**Rho guanine nucleotide exchange factor 10 (Arhgef10) in Rattus norvegicus [M0R3X3]**

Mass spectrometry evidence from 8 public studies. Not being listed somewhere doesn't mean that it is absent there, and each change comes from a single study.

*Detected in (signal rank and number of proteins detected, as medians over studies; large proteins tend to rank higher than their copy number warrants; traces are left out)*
- trigeminal ganglion: no. 1800 of 4800 (1 study)
- oligodendrocyte precursor cells: no. 2400 of 3400 (1 study)
- spinal cord: no. 3400 of 6700 (2 studies, 3000 to 3800)
- cerebellar white matter: no. 3000 of 4900 (1 study)
- cerebellum molecular layer: no. 3300 of 5100 (1 study)
- neurointermediate lobe of pituitary: no. 4500 of 7800 (1 study)
- bone marrow mesenchymal stromal cells: no. 4400 of 7300 (1 study)
- primitive heart tube: no. 4600 of 7100 (1 study)
- heart primordium: no. 4900 of 7200 (1 study)